Kinase selectivity of 10 µM ibrutinib in human MV4-11 cells measured by XO44 probe competition

Ibrutinib is a covalent inhibitor of Bruton's tyrosine kinase used against B-cell cancers. At high doses it can reach other kinases. In this experiment MV4-11 acute myeloid leukaemia cells were pretreated with 10 µM ibrutinib or vehicle, then labelled with XO44, a probe that captures kinases through their catalytic lysine, and the enriched proteins were measured label-free.

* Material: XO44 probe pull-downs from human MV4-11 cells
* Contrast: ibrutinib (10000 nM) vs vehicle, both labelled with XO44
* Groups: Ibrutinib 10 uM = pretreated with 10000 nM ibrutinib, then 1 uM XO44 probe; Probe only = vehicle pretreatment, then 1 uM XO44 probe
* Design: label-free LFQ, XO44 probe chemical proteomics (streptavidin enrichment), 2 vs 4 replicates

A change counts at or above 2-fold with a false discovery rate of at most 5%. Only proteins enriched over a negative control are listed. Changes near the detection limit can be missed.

Of 195 proteins compared, none was higher and 5 lower in “Ibrutinib 10 uM” than in “Probe only”.

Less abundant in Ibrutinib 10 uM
symbol	description	fold change	same direction in
BTK	Tyrosine-protein kinase BTK	140×	2/2
LYN	Tyrosine-protein kinase Lyn	35×	2/2
HCK	Tyrosine-protein kinase HCK	34×	2/2

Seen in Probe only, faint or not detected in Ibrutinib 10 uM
symbol	description	replicates detected
TEC	Tyrosine-protein kinase Tec	4/4
FGR	Tyrosine-protein kinase Fgr	4/4

BTK has the largest measured fold drop, but TEC and FGR were not detected after drug pretreatment, so their loss may be as large. LYN and HCK are also markedly reduced, showing off-target engagement of Src- and Tec-family tyrosine kinases at this concentration.